Schizosaccharomyces pombe vgl1 Vigilin 1 [O59810]

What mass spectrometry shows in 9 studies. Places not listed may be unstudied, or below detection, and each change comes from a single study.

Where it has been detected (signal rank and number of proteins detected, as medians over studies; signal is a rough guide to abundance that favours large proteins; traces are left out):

- cultured cells	#200 of 1800 (4 studies, 63 to 310)

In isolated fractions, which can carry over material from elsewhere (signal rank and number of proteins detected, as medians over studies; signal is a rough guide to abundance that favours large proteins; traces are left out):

- cultured cells, culture medium	#390 of 2800 (1 study)

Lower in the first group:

- Schizosaccharomyces pombe whole-cell lysates; phosphate-free medium for 8 h vs before starvation: 1.3x
- Schizosaccharomyces pombe whole-cell lysates; phosphate-free medium for 12 h vs before starvation: 1.6x
- Schizosaccharomyces pombe whole-cell lysates; phosphate-free medium for 24 h vs before starvation: 2x

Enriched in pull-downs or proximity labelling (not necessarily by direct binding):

- anti-GFP pull-downs from fission yeast cells; Hap2-GFP pull-down vs untagged control: 2.5x (n=3)
- Protein A pull-downs from Schizosaccharomyces pombe cells; Bin3-Protein A pull-down vs untagged control pull-down: quantified only in Bin3 bait (n=2)
- anti-GFP pull-downs from Schizosaccharomyces pombe cells; Epe1-GFP pull-down vs untagged control: 11x (n=3)